Title: Neurospora crassa camk-4, Serine/threonine-protein kinase [V5IPS5]

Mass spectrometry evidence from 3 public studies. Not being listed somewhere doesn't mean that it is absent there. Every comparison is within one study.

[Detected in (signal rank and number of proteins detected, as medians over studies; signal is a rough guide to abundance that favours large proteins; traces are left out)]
- conidia — no. 340 of 3600 (1 study)
- cultured cells — no. 830 of 3200 (2 studies, 620 to 1000)
- mycelium — no. 940 of 3600 (1 study)